# Cricetulus griseus Naga (Alpha-galactosidase)

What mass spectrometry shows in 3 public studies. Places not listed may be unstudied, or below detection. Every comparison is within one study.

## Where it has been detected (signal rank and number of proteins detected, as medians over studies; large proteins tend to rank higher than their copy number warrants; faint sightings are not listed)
  CHO-K1 cells: no. 1300 of 4400 (3 studies, 1200 to 1300)
  CHO-K1GS cells: no. 1500 of 4700 (1 study)

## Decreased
  stationary phase (168 h) vs exponential growth phase (96 h), in non-antibody-producing CHO-K1GS cells grown in shake-flask culture: 1.7× (n=4)